## gltS (Sodium/glutamate symporter) in Escherichia coli

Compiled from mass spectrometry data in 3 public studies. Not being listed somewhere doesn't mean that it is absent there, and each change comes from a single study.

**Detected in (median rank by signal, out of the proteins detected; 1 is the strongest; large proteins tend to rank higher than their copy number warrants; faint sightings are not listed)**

  cultured cells (Escherichia coli with Piromyces finnis): rank 910 of 1600 (1 study)

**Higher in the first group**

  editing-deficient IleRS vs wild-type IleRS, both with clpB deletion and valine added [Escherichia coli K-12 cells]: 1.9x (n=4)
  editing-deficient IleRS vs wild-type IleRS, both with clpB deletion and norvaline added [Escherichia coli K-12 cells]: 1.9x (n=4)

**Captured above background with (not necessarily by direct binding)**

  DXPS-ABP 1 adduct pull-down vs biotin control [pull-downs from Escherichia coli MG1655 lysate with immobilized DXPS-ABP 1 adducts]: 2.3x (n=3, technical repeats)